Title: ACE – Angiotensin-converting enzyme in Bos taurus [P12820]

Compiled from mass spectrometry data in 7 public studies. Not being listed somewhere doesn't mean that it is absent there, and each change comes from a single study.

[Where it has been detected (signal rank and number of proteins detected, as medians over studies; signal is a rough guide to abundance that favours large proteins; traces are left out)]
  sperm [#140 of 1700 (3 studies, 110 to 370)]
  kidney [#250 of 5200 (1 study)]
  vitreous humor [#790 of 1200 (1 study)]
  arcuate nucleus [#2700 of 4300 (1 study)]

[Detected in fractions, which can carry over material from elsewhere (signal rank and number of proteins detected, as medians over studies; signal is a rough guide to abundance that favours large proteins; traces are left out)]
  uterine fluid, extracellular vesicles [#340 of 1200 (1 study)]